**Rnaset2b (Ribonuclease T2-B), Mus musculus**

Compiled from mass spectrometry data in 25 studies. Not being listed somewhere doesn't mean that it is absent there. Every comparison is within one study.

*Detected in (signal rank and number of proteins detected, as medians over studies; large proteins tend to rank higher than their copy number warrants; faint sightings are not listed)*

  urine [#140 of 600 (4 studies, 110 to 180)]
  splenic red pulp macrophages [#500 of 6400 (1 study)]
  peritoneal macrophages [#1300 of 6800 (1 study)]
  dorsal root ganglion macrophages [#900 of 1900 (1 study)]
  lineage-negative bone marrow cells [#1600 of 4000 (1 study)]
  prostate [#1700 of 3100 (2 studies, 1400 to 2000)]
  Y1 cells [#1900 of 3400 (1 study)]
  CD4+ T cells [#2800 of 6600 (2 studies, 2100 to 3500)]
  alveolar type 2 cells [#2100 of 3700 (1 study)]
  anterior presomitic mesoderm [#3200 of 7500 (1 study)]
  somites [#3300 of 7500 (1 study)]
  posterior presomitic mesoderm [#3300 of 7400 (1 study)]
  left atrium [#3100 of 5500 (1 study)]
  right atrium [#3300 of 5500 (1 study)]
  skin fibroblasts [#3300 of 5400 (1 study)]
  left ventricle [#3200 of 4900 (1 study)]
  sperm [#3200 of 4700 (2 studies, 2900 to 3500)]
  right ventricle [#3400 of 5100 (1 study)]
  colon epithelial cells [#4400 of 7700 (1 study)]
  Th2 cells [#4600 of 7100 (1 study)]

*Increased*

  Zbed6 knockout vs wild type, in C2C12 mouse myoblast cells: 2.9x
  DSS colitis day 80 vs healthy, in decellularized extracellular matrix of colon from mice: 2.1x (n=5)
  wild-type Citrobacter rodentium infection vs uninfected, in intestinal epithelial cells isolated from the colon of mice: 1.6x (n=2)
  hepatocyte-specific Atg7 knockout vs control, in cytoplasmic fraction of livers from 3-month-old C57BL/6 mice: 3.1x
  hepatocyte Atg7 knockout with p62 S351A vs control, in cytoplasmic fraction of livers from 3-month-old C57BL/6 mice: 2.6x
  hepatocyte Atg7 knockout with p62 T352A vs control, in cytoplasmic fraction of livers from 3-month-old C57BL/6 mice: 2.8x

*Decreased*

  LPS (48 h) vs unchallenged, mannose receptor knockout mice, in bronchoalveolar lavage fluid of mice: 1.6x
  CD3/CD28 activation for 24 h vs non-stimulated, empty vector, in primary CD4+ T cells from mice transduced with an empty vector: 1.9x (n=4)
  high-fat diet vs regular chow diet, 6 months, in liver of Ldlr-deficient mice: 3x (n=6)